Gallus gallus Complement 4 (C4)

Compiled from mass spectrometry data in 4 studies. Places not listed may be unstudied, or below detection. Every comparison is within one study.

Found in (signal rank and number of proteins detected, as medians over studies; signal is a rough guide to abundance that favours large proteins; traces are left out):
blood plasma	no. 92 of 410 (2 studies, 87 to 96)
liver	no. 2300 of 5300 (1 study)

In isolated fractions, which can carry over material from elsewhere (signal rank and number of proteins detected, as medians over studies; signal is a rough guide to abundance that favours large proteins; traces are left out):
egg yolk, extracellular vesicles	no. 90 of 490 (1 study)